## Peptides in the crinosome fraction of NOD mouse pancreatic islets

Crinosomes are vesicles in pancreatic beta cells that form when insulin secretory granules fuse with lysosomes, and they collect fragments of insulin and other granule peptides. Islets from non-obese diabetic (NOD) mice, a model of autoimmune type 1 diabetes, were fractionated to recover this low-speed-sedimenting vesicle population, and the naturally occurring peptides were identified without assuming any protease cut sites. Spectra were also searched against a catalogue of hybrid insulin peptides, in which a piece of proinsulin C-peptide is joined to a fragment of another granule peptide; these hybrids are recognised by diabetogenic T cells.

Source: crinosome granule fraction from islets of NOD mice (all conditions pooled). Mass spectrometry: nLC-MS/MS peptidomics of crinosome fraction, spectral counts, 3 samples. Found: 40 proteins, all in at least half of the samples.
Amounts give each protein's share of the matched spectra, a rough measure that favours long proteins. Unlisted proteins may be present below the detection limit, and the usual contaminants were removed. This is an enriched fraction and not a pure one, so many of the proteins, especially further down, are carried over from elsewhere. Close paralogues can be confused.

id,name,share (%),found_in
Gcg,Pro-glucagon,20,3/3
Ins2,Insulin-2,19,3/3
Ins1,Insulin-1,14,3/3
Chga,Chromogranin-A,9.7,3/3
Sst,Somatostatin,8.3,3/3
Scg2,Secretogranin-2,4,3/3
Chgb,Secretogranin-1,3.6,3/3
Pcsk2,Neuroendocrine convertase 2,3.3,3/3
Iapp,Islet amyloid polypeptide,3,3/3
Scg3,Secretogranin-3,2.2,3/3
A01MHIP2042,HYBRID: mouse ins2C PQVAQLELGGGPGAGDLQTL-NAARDPNRESLDFLLV mouse IAPP (NOD),2.1,3/3
Pyy,Peptide YY,1.6,3/3
Scg5,Neuroendocrine protein 7B2,1.4,3/3
Pcsk1n,ProSAAS,1.2,3/3
Pcsk1,Neuroendocrine convertase 1,0.93,3/3
Ucn3,Urocortin-3,0.67,3/3
Cst3,Cystatin-C,0.51,3/3
A01MHIP1053,HYBRID: mouse ins1C EVEDPQVEQLELGGS-QYDGVAELDQLLHYRKKADE mouse scg1,0.42,3/3
Sorl1,Sortilin-related receptor,0.36,2/3
Pdyn,Proenkephalin-B,0.33,2/3
A01MHIP2603,HYBRID: mouse ins2C EVEDPQVAQLELGGGPGA-APVDNRDHNEEMVTRCIIEV mouse scg1,0.31,3/3
A01MHIP518,HYBRID: mouse ins1C EVEDPQVEQLELGG-KCNTATCATQRLANFLVRSS mouse IAPP (NOD),0.26,2/3
Ppy,Pancreatic polypeptide prohormone,0.22,2/3
Clu,Clusterin,0.21,3/3
A01MHIP2686,HYBRID: mouse ins2C VEDPQVAQLELGGGPGAGDL-NHPDSELESTANRHGEETEE mouse scg1,0.14,3/3
Pam,Peptidyl-glycine alpha-amidating monooxygenase,0.14,3/3
A01MHIP1486,HYBRID: mouse ins2C EVEDPQVAQLEL-GIVDQCCTSICSLYQLENYC mouse ins1,0.11,3/3
Ptprn,Receptor-type tyrosine-protein phosphatase-like N,0.091,3/3
A01MHIP1153,HYBRID: mouse ins1C EVEDPQVEQLELGGSPGDLQ-APVDNRDHNEEMVTRCIIEV mouse scg1,0.089,3/3
Nucb1,Nucleobindin-1,0.088,2/3
Lsr,Lipolysis-stimulated lipoprotein receptor,0.088,2/3
Spock1,Testican-1,0.087,3/3
A01MHIP1959,HYBRID: mouse ins2C EVED-TPVRSGTNPQMDKRKCNTAT mouse IAPP (NOD),0.08,2/3
B2m,Beta-2-microglobulin,0.068,2/3
Ptprn2,Receptor-type tyrosine-protein phosphatase N2,0.065,2/3
Cdh1,Cadherin-1,0.061,2/3
Bmp1,Bone morphogenetic protein 1,0.061,2/3
Gnptg,N-acetylglucosamine-1-phosphotransferase subunit gamma,0.061,2/3
A01MHIP2699,HYBRID: mouse ins2C EDPQVAQLELGGGPGAGDLQ-APVDNRDHNEEMVTRCIIEV mouse scg1,0.054,2/3
A01MHIP2854,HYBRID: mouse ins2C QLELGGGPGAGDLQTLALEV-NHPDSELESTANRHGEETEE mouse scg1,0.054,2/3

Pro-glucagon, insulin-2 and insulin-1 sit at the top, with somatostatin also prominent and peptide YY and pancreatic polypeptide detected, because islets contain alpha, delta and PP cells as well as beta cells. Because a glucagon precursor outranks each insulin, the fraction is clearly far from a pure beta-cell preparation. Granins (chromogranin A, secretogranins 1, 2, 3 and 5) and the prohormone convertases PC1 and PC2 make up much of the rest, as expected for secretory granule contents. Several hybrid insulin peptides were matched, each starting with a proinsulin C-peptide segment, including some fused to islet amyloid polypeptide fragments. Values are shares of spectral counts, not absolute amounts.